# Canis lupus LAMA4 Laminin subunit alpha 4

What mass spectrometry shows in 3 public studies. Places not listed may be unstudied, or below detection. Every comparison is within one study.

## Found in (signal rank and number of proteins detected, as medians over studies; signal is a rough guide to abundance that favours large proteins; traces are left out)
mammary tumor  #1300 of 2000 (1 study)
endothelial colony-forming cells  #3300 of 7200 (1 study)

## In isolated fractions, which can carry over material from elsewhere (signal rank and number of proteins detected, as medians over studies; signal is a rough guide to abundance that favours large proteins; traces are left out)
cerebrospinal fluid, SEC fraction 4  #200 of 1100 (1 study)

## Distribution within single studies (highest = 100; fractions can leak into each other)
fractions of cerebrospinal fluid: SEC fraction 4 100, SEC fraction 5 23, extracellular vesicles 22, depleted of abundant proteins 2, down to whole 1

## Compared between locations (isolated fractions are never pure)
SEC fraction 3 (EV-enriched) vs intact CSF — pooled cerebrospinal fluid from dogs — 22-fold higher (n=3)
SEC fraction 3 vs SEC fraction 4 — pooled cerebrospinal fluid from dogs — 4.7-fold lower (n=3)